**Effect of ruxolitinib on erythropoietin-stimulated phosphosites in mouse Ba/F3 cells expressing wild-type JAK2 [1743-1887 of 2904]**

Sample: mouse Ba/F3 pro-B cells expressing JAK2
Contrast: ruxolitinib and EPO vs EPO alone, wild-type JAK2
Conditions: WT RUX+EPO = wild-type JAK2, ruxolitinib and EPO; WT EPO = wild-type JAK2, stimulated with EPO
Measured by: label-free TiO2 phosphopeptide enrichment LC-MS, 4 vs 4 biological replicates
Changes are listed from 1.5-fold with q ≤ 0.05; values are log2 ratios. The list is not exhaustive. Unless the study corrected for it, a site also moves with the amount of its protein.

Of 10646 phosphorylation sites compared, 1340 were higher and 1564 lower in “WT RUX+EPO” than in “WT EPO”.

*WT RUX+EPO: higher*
{"Gene name": "Ankrd11", "Site": "S1832 and/or S1844", "Protein id": "E9Q4F7", "Protein name": "Ankyrin repeat domain-containing protein 11", "Log2 ratio": "+0.9", "Replicates agreeing": "4/4"}
{"Gene name": "Hnrnpa2b1", "Site": "S344", "Protein id": "O88569", "Protein name": "Heterogeneous nuclear ribonucleoproteins A2/B1", "Log2 ratio": "+0.9", "Replicates agreeing": "4/4"}
{"Gene name": "Atrx", "Site": "S1224", "Protein id": "Q61687", "Protein name": "Transcriptional regulator ATRX", "Log2 ratio": "+0.9", "Replicates agreeing": "4/4"}
{"Gene name": "Lzts2", "Site": "S105", "Protein id": "Q91YU6", "Protein name": "Leucine zipper putative tumor suppressor 2", "Log2 ratio": "+0.9", "Replicates agreeing": "3/3"}
{"Gene name": "Lrba", "Site": "S1245", "Protein id": "Q9ESE1", "Protein name": "Lipopolysaccharide-responsive and beige-like anchor protein", "Log2 ratio": "+0.9", "Replicates agreeing": "3/3"}
{"Gene name": "Riok2", "Site": "S437", "Protein id": "Q9CQS5", "Protein name": "Serine/threonine-protein kinase RIO2", "Log2 ratio": "+0.9", "Replicates agreeing": "4/4"}
{"Gene name": "Map7d1", "Site": "S548", "Protein id": "A2AJI0", "Protein name": "MAP7 domain-containing protein 1", "Log2 ratio": "+0.9", "Replicates agreeing": "4/4"}
{"Gene name": "Ddx41", "Site": "S66", "Protein id": "Q91VN6", "Protein name": "Probable ATP-dependent RNA helicase DDX41", "Log2 ratio": "+0.9", "Replicates agreeing": "4/4"}
{"Gene name": "Srrm2", "Site": "S1535", "Protein id": "Q8BTI8", "Protein name": "Serine/arginine repetitive matrix protein 2", "Log2 ratio": "+0.9", "Replicates agreeing": "4/4"}
{"Gene name": "Bloc1s3", "Site": "T59 and/or S61", "Protein id": "Q5U5M8", "Protein name": "Biogenesis of lysosome-related organelles complex 1 subunit 3", "Log2 ratio": "+0.9", "Replicates agreeing": "4/4"}
{"Gene name": "Chd9", "Site": "S1467 and/or S1471", "Protein id": "Q8BYH8", "Protein name": "Chromodomain-helicase-DNA-binding protein 9", "Log2 ratio": "+0.9", "Replicates agreeing": "4/4"}
{"Gene name": "Hnrnpu", "Site": "S247", "Protein id": "Q8VEK3", "Protein name": "Heterogeneous nuclear ribonucleoprotein U", "Log2 ratio": "+0.9", "Replicates agreeing": "4/4"}
{"Gene name": "Micall2", "Site": "S143", "Protein id": "Q3TN34", "Protein name": "MICAL-like protein 2", "Log2 ratio": "+0.9", "Replicates agreeing": "4/4"}
{"Gene name": "Ivns1abp", "Site": "S322", "Protein id": "Q920Q8", "Protein name": "Influenza virus NS1A-binding protein homolog", "Log2 ratio": "+0.9", "Replicates agreeing": "4/4"}
{"Gene name": "Zfc3h1", "Site": "S956", "Protein id": "B2RT41", "Protein name": "Zinc finger, C3H1-type containing", "Log2 ratio": "+0.9", "Replicates agreeing": "3/3"}
{"Gene name": "Prdm10", "Site": "S418", "Protein id": "Q3UTQ7", "Protein name": "PR domain zinc finger protein 10", "Log2 ratio": "+0.9", "Replicates agreeing": "4/4"}
{"Gene name": "Smc6", "Site": "S1095", "Protein id": "Q924W5", "Protein name": "Structural maintenance of chromosomes protein 6", "Log2 ratio": "+0.9", "Replicates agreeing": "4/4"}
{"Gene name": "Eif4ebp1", "Site": "S100", "Protein id": "Q60876", "Protein name": "Eukaryotic translation initiation factor 4E-binding protein 1", "Log2 ratio": "+0.9", "Replicates agreeing": "4/4"}
{"Gene name": "Otud4", "Site": "S1016", "Protein id": "B2RRE7", "Protein name": "OTU domain-containing protein 4", "Log2 ratio": "+0.9", "Replicates agreeing": "4/4"}
{"Gene name": "Nr2c2", "Site": "S19", "Protein id": "P49117", "Protein name": "Nuclear receptor subfamily 2 group C member 2", "Log2 ratio": "+0.9", "Replicates agreeing": "4/4"}
{"Gene name": "Rprd2", "Site": "S504", "Protein id": "Q6NXI6", "Protein name": "Regulation of nuclear pre-mRNA domain-containing protein 2", "Log2 ratio": "+0.9", "Replicates agreeing": "4/4"}
{"Gene name": "Fam117b", "Site": "S409", "Protein id": "Q3U3E2", "Protein name": "Protein FAM117B", "Log2 ratio": "+0.9", "Replicates agreeing": "3/3"}
{"Gene name": "Fam117b", "Site": "S407", "Protein id": "Q3U3E2", "Protein name": "Protein FAM117B", "Log2 ratio": "+0.9", "Replicates agreeing": "3/3"}
{"Gene name": "Osbpl3", "Site": "S272", "Protein id": "Q9DBS9", "Protein name": "Oxysterol-binding protein", "Log2 ratio": "+0.9", "Replicates agreeing": "4/4"}
{"Gene name": "Tmpo", "Site": "T153", "Protein id": "Q61033", "Protein name": "Lamina-associated polypeptide 2, isoforms alpha/zeta", "Log2 ratio": "+0.9", "Replicates agreeing": "3/3"}
{"Gene name": "Rprd2", "Site": "S392", "Protein id": "Q6NXI6", "Protein name": "Regulation of nuclear pre-mRNA domain-containing protein 2", "Log2 ratio": "+0.9", "Replicates agreeing": "4/4"}
{"Gene name": "Top2a", "Site": "T1245", "Protein id": "Q01320", "Protein name": "DNA topoisomerase 2-alpha", "Log2 ratio": "+0.9", "Replicates agreeing": "4/4"}
{"Gene name": "Tp53bp1", "Site": "T543", "Protein id": "P70399", "Protein name": "TP53-binding protein 1", "Log2 ratio": "+0.9", "Replicates agreeing": "4/4"}
{"Gene name": "Efcab7", "Site": "S212", "Protein id": "Q8VDY4", "Protein name": "EF-hand calcium-binding domain-containing protein 7", "Log2 ratio": "+0.9", "Replicates agreeing": "4/4"}
{"Gene name": "Prr12", "Site": "S1372", "Protein id": "E9PYL2", "Protein name": "Proline-rich protein 12", "Log2 ratio": "+0.9", "Replicates agreeing": "4/4"}
{"Gene name": "Gatad2b", "Site": "S130", "Protein id": "Q8VHR5", "Protein name": "Transcriptional repressor p66-beta", "Log2 ratio": "+0.9", "Replicates agreeing": "4/4"}
{"Gene name": "Rsf1", "Site": "S526", "Protein id": "E9Q4Y2", "Protein name": "", "Log2 ratio": "+0.9", "Replicates agreeing": "4/4"}
{"Gene name": "Rprd2", "Site": "S947 and/or S949", "Protein id": "Q6NXI6", "Protein name": "Regulation of nuclear pre-mRNA domain-containing protein 2", "Log2 ratio": "+0.9", "Replicates agreeing": "4/4"}
{"Gene name": "Wdr13", "Site": "S70 and/or S74", "Protein id": "Q91V09", "Protein name": "WD repeat-containing protein 13", "Log2 ratio": "+0.9", "Replicates agreeing": "4/4"}
{"Gene name": "Brwd1", "Site": "S1682", "Protein id": "Q921C3", "Protein name": "Bromodomain and WD repeat-containing protein 1", "Log2 ratio": "+0.9", "Replicates agreeing": "4/4"}
{"Gene name": "Tmc8", "Site": "S666", "Protein id": "Q7TN58", "Protein name": "Transmembrane channel-like protein 8", "Log2 ratio": "+0.9", "Replicates agreeing": "4/4"}
{"Gene name": "Cggbp1", "Site": "S164", "Protein id": "Q8BHG9", "Protein name": "CGG triplet repeat-binding protein 1", "Log2 ratio": "+0.9", "Replicates agreeing": "4/4"}
{"Gene name": "Gatad2b", "Site": "T121", "Protein id": "Q8VHR5", "Protein name": "Transcriptional repressor p66-beta", "Log2 ratio": "+0.9", "Replicates agreeing": "4/4"}
{"Gene name": "Taf1", "Site": "S1684", "Protein id": "Q80UV9", "Protein name": "Transcription initiation factor TFIID subunit 1", "Log2 ratio": "+0.9", "Replicates agreeing": "3/3"}
{"Gene name": "Ercc6l2", "Site": "S917 and/or S920", "Protein id": "Q9JIM3", "Protein name": "DNA excision repair protein ERCC-6-like 2", "Log2 ratio": "+0.9", "Replicates agreeing": "4/4"}
{"Gene name": "Fkbp15", "Site": "S306", "Protein id": "Q6P9Q6", "Protein name": "FK506-binding protein 15", "Log2 ratio": "+0.9", "Replicates agreeing": "4/4"}
{"Gene name": "Ssbp3", "Site": "S347", "Protein id": "Q9D032", "Protein name": "Single-stranded DNA-binding protein 3", "Log2 ratio": "+0.9", "Replicates agreeing": "4/4"}
{"Gene name": "Pde4a", "Site": "S674", "Protein id": "O89084", "Protein name": "3',5'-cyclic-AMP phosphodiesterase 4A", "Log2 ratio": "+0.9", "Replicates agreeing": "3/3"}
{"Gene name": "Pcbp1", "Site": "S173", "Protein id": "P60335", "Protein name": "Poly(rC)-binding protein 1", "Log2 ratio": "+0.9", "Replicates agreeing": "4/4"}
{"Gene name": "Med13", "Site": "T326", "Protein id": "Q5SWW4", "Protein name": "Mediator of RNA polymerase II transcription subunit 13", "Log2 ratio": "+0.9", "Replicates agreeing": "4/4"}
{"Gene name": "Gatad2b", "Site": "S136", "Protein id": "Q8VHR5", "Protein name": "Transcriptional repressor p66-beta", "Log2 ratio": "+0.9", "Replicates agreeing": "4/4"}
{"Gene name": "Brwd1", "Site": "S1812", "Protein id": "Q921C3", "Protein name": "Bromodomain and WD repeat-containing protein 1", "Log2 ratio": "+0.9", "Replicates agreeing": "4/4"}
{"Gene name": "Pgm2", "Site": "S173", "Protein id": "Q7TSV4", "Protein name": "Phosphopentomutase", "Log2 ratio": "+0.9", "Replicates agreeing": "4/4"}
{"Gene name": "Acin1", "Site": "S454", "Protein id": "Q9JIX8", "Protein name": "Apoptotic chromatin condensation inducer in the nucleus", "Log2 ratio": "+0.9", "Replicates agreeing": "4/4"}
{"Gene name": "Tbc1d10b", "Site": "S647", "Protein id": "Q8BHL3", "Protein name": "TBC1 domain family member 10B", "Log2 ratio": "+0.9", "Replicates agreeing": "4/4"}
{"Gene name": "Mon1a", "Site": "S31", "Protein id": "Q6PDG8", "Protein name": "Vacuolar fusion protein MON1 homolog A", "Log2 ratio": "+0.9", "Replicates agreeing": "4/4"}
{"Gene name": "Acin1", "Site": "S413", "Protein id": "Q9JIX8", "Protein name": "Apoptotic chromatin condensation inducer in the nucleus", "Log2 ratio": "+0.9", "Replicates agreeing": "4/4"}
{"Gene name": "Pds5b", "Site": "S1162", "Protein id": "Q4VA53", "Protein name": "Sister chromatid cohesion protein PDS5 homolog B", "Log2 ratio": "+0.9", "Replicates agreeing": "4/4"}
{"Gene name": "Ncapd2", "Site": "S571 and/or T584", "Protein id": "Q8K2Z4", "Protein name": "Condensin complex subunit 1", "Log2 ratio": "+0.9", "Replicates agreeing": "4/4"}
{"Gene name": "Spen", "Site": "S310 and/or S313", "Protein id": "Q62504", "Protein name": "Msx2-interacting protein", "Log2 ratio": "+0.9", "Replicates agreeing": "2/2"}
{"Gene name": "Pds5b", "Site": "S1166", "Protein id": "Q4VA53", "Protein name": "Sister chromatid cohesion protein PDS5 homolog B", "Log2 ratio": "+0.9", "Replicates agreeing": "4/4"}
{"Gene name": "Nin", "Site": "S1186", "Protein id": "Q61043", "Protein name": "Ninein", "Log2 ratio": "+0.9", "Replicates agreeing": "4/4"}
{"Gene name": "Cntrob", "Site": "S779", "Protein id": "Q8CB62", "Protein name": "Centrobin", "Log2 ratio": "+0.9", "Replicates agreeing": "4/4"}
{"Gene name": "Cntrob", "Site": "S776", "Protein id": "Q8CB62", "Protein name": "Centrobin", "Log2 ratio": "+0.9", "Replicates agreeing": "4/4"}
{"Gene name": "Trim56", "Site": "S454", "Protein id": "Q80VI1", "Protein name": "E3 ubiquitin-protein ligase TRIM56", "Log2 ratio": "+0.9", "Replicates agreeing": "4/4"}
{"Gene name": "Znf653", "Site": "S182", "Protein id": "Q6YND2", "Protein name": "Zinc finger protein 653", "Log2 ratio": "+0.9", "Replicates agreeing": "4/4"}
{"Gene name": "Cdc42ep4", "Site": "S116", "Protein id": "Q9JM96", "Protein name": "Cdc42 effector protein 4", "Log2 ratio": "+0.9", "Replicates agreeing": "4/4"}
{"Gene name": "Nolc1", "Site": "T613", "Protein id": "E9Q5C9", "Protein name": "Nucleolar and coiled-body phosphoprotein 1", "Log2 ratio": "+0.9", "Replicates agreeing": "4/4"}
{"Gene name": "Pikfyve", "Site": "S1753", "Protein id": "Q9Z1T6", "Protein name": "1-phosphatidylinositol 3-phosphate 5-kinase", "Log2 ratio": "+0.9", "Replicates agreeing": "3/3"}
{"Gene name": "Larp7", "Site": "T335", "Protein id": "Q05CL8", "Protein name": "La-related protein 7", "Log2 ratio": "+0.9", "Replicates agreeing": "4/4"}
{"Gene name": "Arel1", "Site": "S337", "Protein id": "Q8CHG5", "Protein name": "Apoptosis-resistant E3 ubiquitin protein ligase 1", "Log2 ratio": "+0.9", "Replicates agreeing": "4/4"}
{"Gene name": "Rere", "Site": "S656", "Protein id": "Q80TZ9", "Protein name": "Arginine-glutamic acid dipeptide repeats protein", "Log2 ratio": "+0.9", "Replicates agreeing": "4/4"}
{"Gene name": "Cdkn1b", "Site": "S178", "Protein id": "P46414", "Protein name": "Cyclin-dependent kinase inhibitor 1B", "Log2 ratio": "+0.9", "Replicates agreeing": "4/4"}
{"Gene name": "Znf385a", "Site": "S160", "Protein id": "Q8VD12", "Protein name": "Zinc finger protein 385A", "Log2 ratio": "+0.9", "Replicates agreeing": "4/4"}
{"Gene name": "Ralgapa1", "Site": "S796", "Protein id": "Q6GYP7", "Protein name": "Ral GTPase-activating protein subunit alpha-1", "Log2 ratio": "+0.9", "Replicates agreeing": "4/4"}
{"Gene name": "Tfeb", "Site": "S113", "Protein id": "Q9R210", "Protein name": "Transcription factor EB", "Log2 ratio": "+0.9", "Replicates agreeing": "4/4"}
{"Gene name": "Kdm1a", "Site": "S70", "Protein id": "Q6ZQ88", "Protein name": "Lysine-specific histone demethylase 1A", "Log2 ratio": "+0.9", "Replicates agreeing": "4/4"}

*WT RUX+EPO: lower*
{"Gene": "Mybbp1a", "Site": "T1191", "Accession": "Q7TPV4", "Protein name": "Myb-binding protein 1A", "Log2 ratio": -1.2, "Replicates agreeing": "4/4"}
{"Gene": "Tle4", "Site": "S269", "Accession": "Q62441", "Protein name": "Transducin-like enhancer protein 4", "Log2 ratio": -1.2, "Replicates agreeing": "3/3"}
{"Gene": "Tcf12", "Site": "S333", "Accession": "Q61286", "Protein name": "Transcription factor 12", "Log2 ratio": -1.2, "Replicates agreeing": "4/4"}
{"Gene": "Csnk1a1", "Site": "T321", "Accession": "Q8BK63", "Protein name": "Casein kinase I isoform alpha", "Log2 ratio": -1.2, "Replicates agreeing": "3/3"}
{"Gene": "Smarcad1", "Site": "T54", "Accession": "Q04692", "Protein name": "SWI/SNF-related matrix-associated actin-dependent regulator of chromatin subfamily A containing DEAD/H box 1", "Log2 ratio": -1.2, "Replicates agreeing": "3/3"}
{"Gene": "Prrc2a", "Site": "S1217", "Accession": "Q7TSC1", "Protein name": "Protein PRRC2A", "Log2 ratio": -1.2, "Replicates agreeing": "3/3"}
{"Gene": "Plekhg3", "Site": "S1291", "Accession": "Q4VAC9", "Protein name": "Pleckstrin homology domain-containing family G member 3", "Log2 ratio": -1.2, "Replicates agreeing": "4/4"}
{"Gene": "Ripor2", "Site": "S369", "Accession": "Q80U16", "Protein name": "Rho family-interacting cell polarization regulator 2", "Log2 ratio": -1.2, "Replicates agreeing": "4/4"}
{"Gene": "Eps15", "Site": "S798", "Accession": "P42567", "Protein name": "Epidermal growth factor receptor substrate 15", "Log2 ratio": -1.2, "Replicates agreeing": "3/3"}
{"Gene": "Mki67", "Site": "S1356", "Accession": "E9PVX6", "Protein name": "Proliferation marker protein Ki-67", "Log2 ratio": -1.2, "Replicates agreeing": "4/4"}
{"Gene": "Lzts2", "Site": "S99", "Accession": "Q91YU6", "Protein name": "Leucine zipper putative tumor suppressor 2", "Log2 ratio": -1.2, "Replicates agreeing": "3/3"}
{"Gene": "Rpl12", "Site": "S38", "Accession": "P35979", "Protein name": "Large ribosomal subunit protein uL11", "Log2 ratio": -1.2, "Replicates agreeing": "4/4"}
{"Gene": "Ahctf1", "Site": "S1931", "Accession": "Q8CJF7", "Protein name": "Protein ELYS", "Log2 ratio": -1.2, "Replicates agreeing": "4/4"}
{"Gene": "Leo1", "Site": "S280", "Accession": "Q5XJE5", "Protein name": "RNA polymerase-associated protein LEO1", "Log2 ratio": -1.2, "Replicates agreeing": "4/4"}
{"Gene": "Mki67", "Site": "S2103", "Accession": "E9PVX6", "Protein name": "Proliferation marker protein Ki-67", "Log2 ratio": -1.2, "Replicates agreeing": "3/3"}
{"Gene": "Rps27a", "Site": "S57", "Accession": "P62983", "Protein name": "Ubiquitin-ribosomal protein eS31 fusion protein", "Log2 ratio": -1.2, "Replicates agreeing": "4/4"}
{"Gene": "Inpp5d", "Site": "S1161", "Accession": "Q9ES52", "Protein name": "Phosphatidylinositol 3,4,5-trisphosphate 5-phosphatase 1", "Log2 ratio": -1.2, "Replicates agreeing": "4/4"}
{"Gene": "Bcl9", "Site": "S104", "Accession": "Q9D219", "Protein name": "B-cell CLL/lymphoma 9 protein", "Log2 ratio": -1.2, "Replicates agreeing": "4/4"}
{"Gene": "Tom1", "Site": "S462", "Accession": "O88746", "Protein name": "Target of Myb1 membrane trafficking protein", "Log2 ratio": -1.2, "Replicates agreeing": "4/4"}
{"Gene": "Lcp2", "Site": "S210", "Accession": "Q60787", "Protein name": "Lymphocyte cytosolic protein 2", "Log2 ratio": -1.2, "Replicates agreeing": "4/4"}
{"Gene": "Dock5", "Site": "T1793", "Accession": "B2RY04", "Protein name": "Dedicator of cytokinesis protein 5", "Log2 ratio": -1.2, "Replicates agreeing": "4/4"}
{"Gene": "H3c1", "Site": "S29", "Accession": "P68433", "Protein name": "Histone H3.1", "Log2 ratio": -1.2, "Replicates agreeing": "4/4"}
{"Gene": "Senp7", "Site": "S47", "Accession": "Q8BUH8", "Protein name": "Sentrin-specific protease 7", "Log2 ratio": -1.2, "Replicates agreeing": "3/3"}
{"Gene": "Tomm22", "Site": "S15", "Accession": "Q9CPQ3", "Protein name": "Mitochondrial import receptor subunit TOM22 homolog", "Log2 ratio": -1.2, "Replicates agreeing": "3/3"}
{"Gene": "Ampd2", "Site": "S113", "Accession": "Q9DBT5", "Protein name": "AMP deaminase 2", "Log2 ratio": -1.2, "Replicates agreeing": "4/4"}
{"Gene": "Pgls", "Site": "S178", "Accession": "Q9CQ60", "Protein name": "6-phosphogluconolactonase", "Log2 ratio": -1.2, "Replicates agreeing": "2/2"}
{"Gene": "Morc3", "Site": "S563", "Accession": "F7BJB9", "Protein name": "MORC family CW-type zinc finger protein 3", "Log2 ratio": -1.2, "Replicates agreeing": "4/4"}
{"Gene": "Rbm4b", "Site": "S86", "Accession": "Q8VE92", "Protein name": "RNA-binding protein 4B", "Log2 ratio": -1.2, "Replicates agreeing": "4/4"}
{"Gene": "Ccs", "Site": "S267", "Accession": "Q9WU84", "Protein name": "Copper chaperone for superoxide dismutase", "Log2 ratio": -1.2, "Replicates agreeing": "2/2"}
{"Gene": "Tmem63b", "Site": "S114", "Accession": "Q3TWI9", "Protein name": "Mechanosensitive cation channel TMEM63B", "Log2 ratio": -1.2, "Replicates agreeing": "4/4"}
{"Gene": "Hsf1", "Site": "S314 and/or S326", "Accession": "P38532", "Protein name": "Heat shock factor protein 1", "Log2 ratio": -1.2, "Replicates agreeing": "4/4"}
{"Gene": "Morc2a", "Site": "S854", "Accession": "Q69ZX6", "Protein name": "ATPase MORC2A", "Log2 ratio": -1.2, "Replicates agreeing": "4/4"}
{"Gene": "Card9", "Site": "S461", "Accession": "A2AIV8", "Protein name": "Caspase recruitment domain-containing protein 9", "Log2 ratio": -1.2, "Replicates agreeing": "4/4"}
{"Gene": "Tnip1", "Site": "S279", "Accession": "Q9WUU8", "Protein name": "TNFAIP3-interacting protein 1", "Log2 ratio": -1.2, "Replicates agreeing": "2/2"}
{"Gene": "Thoc5", "Site": "T328", "Accession": "Q8BKT7", "Protein name": "THO complex subunit 5 homolog", "Log2 ratio": -1.2, "Replicates agreeing": "3/3"}
{"Gene": "Crtc3", "Site": "S391 and/or S396", "Accession": "Q91X84", "Protein name": "CREB-regulated transcription coactivator 3", "Log2 ratio": -1.2, "Replicates agreeing": "3/3"}
{"Gene": "Supt16h", "Site": "S1039", "Accession": "Q920B9", "Protein name": "FACT complex subunit SPT16", "Log2 ratio": -1.2, "Replicates agreeing": "4/4"}
{"Gene": "Phf20l1", "Site": "S368", "Accession": "Q8CCJ9", "Protein name": "PHD finger protein 20-like protein 1", "Log2 ratio": -1.2, "Replicates agreeing": "4/4"}
{"Gene": "Rps6", "Site": "S242", "Accession": "P62754", "Protein name": "Small ribosomal subunit protein eS6", "Log2 ratio": -1.2, "Replicates agreeing": "3/3"}
{"Gene": "Arid4a", "Site": "S1080", "Accession": "F8VPQ2", "Protein name": "AT-rich interactive domain-containing protein 4A", "Log2 ratio": -1.2, "Replicates agreeing": "3/3"}
{"Gene": "Psrc1", "Site": "S248", "Accession": "Q9D0P7", "Protein name": "Proline/serine-rich coiled-coil protein 1", "Log2 ratio": -1.2, "Replicates agreeing": "4/4"}
{"Gene": "Itgb2", "Site": "S758", "Accession": "P11835", "Protein name": "Integrin beta-2", "Log2 ratio": -1.2, "Replicates agreeing": "2/2"}
{"Gene": "Nsfl1c", "Site": "S114", "Accession": "Q9CZ44", "Protein name": "NSFL1 cofactor p47", "Log2 ratio": -1.2, "Replicates agreeing": "4/4"}
{"Gene": "Atrip", "Site": "S97", "Accession": "Q8BMG1", "Protein name": "ATR-interacting protein", "Log2 ratio": -1.2, "Replicates agreeing": "2/2"}
{"Gene": "Tbc1d10a", "Site": "S409", "Accession": "P58802", "Protein name": "TBC1 domain family member 10A", "Log2 ratio": -1.2, "Replicates agreeing": "2/2"}
{"Gene": "Wdr59", "Site": "S564", "Accession": "Q8C0M0", "Protein name": "GATOR2 complex protein WDR59", "Log2 ratio": -1.2, "Replicates agreeing": "4/4"}
{"Gene": "Raver1", "Site": "S576", "Accession": "Q9CW46", "Protein name": "Ribonucleoprotein PTB-binding 1", "Log2 ratio": -1.2, "Replicates agreeing": "4/4"}
{"Gene": "Mia2", "Site": "S1124", "Accession": "Q91ZV0", "Protein name": "Melanoma inhibitory activity protein 2", "Log2 ratio": -1.2, "Replicates agreeing": "4/4"}
{"Gene": "Paxip1", "Site": "S230", "Accession": "Q6NZQ4", "Protein name": "PAX-interacting protein 1", "Log2 ratio": -1.2, "Replicates agreeing": "4/4"}
{"Gene": "Psmf1", "Site": "S189", "Accession": "Q8BHL8", "Protein name": "Proteasome inhibitor PI31 subunit", "Log2 ratio": -1.2, "Replicates agreeing": "2/2"}
{"Gene": "Tbc1d4", "Site": "S761", "Accession": "Q8BYJ6", "Protein name": "TBC1 domain family member 4", "Log2 ratio": -1.2, "Replicates agreeing": "4/4"}
{"Gene": "C2cd5", "Site": "S293", "Accession": "Q7TPS5", "Protein name": "C2 domain-containing protein 5", "Log2 ratio": -1.2, "Replicates agreeing": "3/3"}
{"Gene": "Nup98", "Site": "S1037", "Accession": "Q6PFD9", "Protein name": "Nuclear pore complex protein Nup98-Nup96", "Log2 ratio": -1.1, "Replicates agreeing": "4/4"}
{"Gene": "Srsf11", "Site": "S440", "Accession": "E9Q6E5", "Protein name": "Serine and arginine-rich splicing factor 11", "Log2 ratio": -1.1, "Replicates agreeing": "3/3"}
{"Gene": "Gab2", "Site": "S402", "Accession": "Q9Z1S8", "Protein name": "GRB2-associated-binding protein 2", "Log2 ratio": -1.1, "Replicates agreeing": "4/4"}
{"Gene": "Nop58", "Site": "S407", "Accession": "Q6DFW4", "Protein name": "Nucleolar protein 58", "Log2 ratio": -1.1, "Replicates agreeing": "4/4"}
{"Gene": "Txlna", "Site": "S515", "Accession": "Q6PAM1", "Protein name": "Alpha-taxilin", "Log2 ratio": -1.1, "Replicates agreeing": "3/3"}
{"Gene": "Zc3hc1", "Site": "S343", "Accession": "Q80YV2", "Protein name": "Zinc finger C3HC-type protein 1", "Log2 ratio": -1.1, "Replicates agreeing": "2/2"}
{"Gene": "Dennd4a", "Site": "S1561", "Accession": "E9Q8V6", "Protein name": "DENN domain containing 4A", "Log2 ratio": -1.1, "Replicates agreeing": "2/2"}
{"Gene": "Cbx5", "Site": "S14", "Accession": "Q61686", "Protein name": "Chromobox protein homolog 5", "Log2 ratio": -1.1, "Replicates agreeing": "4/4"}
{"Gene": "Numa1", "Site": "T1982", "Accession": "E9Q7G0", "Protein name": "Nuclear mitotic apparatus protein 1", "Log2 ratio": -1.1, "Replicates agreeing": "4/4"}
{"Gene": "Nrip1", "Site": "S808", "Accession": "Q8CBD1", "Protein name": "Nuclear receptor-interacting protein 1", "Log2 ratio": -1.1, "Replicates agreeing": "4/4"}
{"Gene": "Rtn4", "Site": "S344", "Accession": "Q99P72", "Protein name": "Reticulon-4", "Log2 ratio": -1.1, "Replicates agreeing": "3/3"}
{"Gene": "Arhgap5", "Site": "S1174", "Accession": "P97393", "Protein name": "Rho GTPase-activating protein 5", "Log2 ratio": -1.1, "Replicates agreeing": "3/3"}
{"Gene": "Gucy1b2", "Site": "S737", "Accession": "Q8BXH3", "Protein name": "guanylate cyclase", "Log2 ratio": -1.1, "Replicates agreeing": "3/3"}
{"Gene": "Cd84", "Site": "S260", "Accession": "Q18PI6", "Protein name": "SLAM family member 5", "Log2 ratio": -1.1, "Replicates agreeing": "4/4"}
{"Gene": "Ankrd17", "Site": "S1936", "Accession": "Q99NH0", "Protein name": "Ankyrin repeat domain-containing protein 17", "Log2 ratio": -1.1, "Replicates agreeing": "4/4"}
{"Gene": "Ric1", "Site": "S1036", "Accession": "Q69ZJ7", "Protein name": "Guanine nucleotide exchange factor subunit RIC1", "Log2 ratio": -1.1, "Replicates agreeing": "2/2"}
{"Gene": "Zfpm1", "Site": "T908", "Accession": "O35615", "Protein name": "Zinc finger protein ZFPM1", "Log2 ratio": -1.1, "Replicates agreeing": "3/3"}
{"Gene": "Hnrnpa2b1", "Site": "S212", "Accession": "O88569", "Protein name": "Heterogeneous nuclear ribonucleoproteins A2/B1", "Log2 ratio": -1.1, "Replicates agreeing": "4/4"}
{"Gene": "Synrg", "Site": "S1067", "Accession": "Q5SV85", "Protein name": "Synergin gamma", "Log2 ratio": -1.1, "Replicates agreeing": "4/4"}
{"Gene": "Prkra", "Site": "S18", "Accession": "Q9WTX2", "Protein name": "Interferon-inducible double-stranded RNA-dependent protein kinase activator A", "Log2 ratio": -1.1, "Replicates agreeing": "4/4"}
{"Gene": "Skap2", "Site": "S87", "Accession": "Q3UND0", "Protein name": "Src kinase-associated phosphoprotein 2", "Log2 ratio": -1.1, "Replicates agreeing": "4/4"}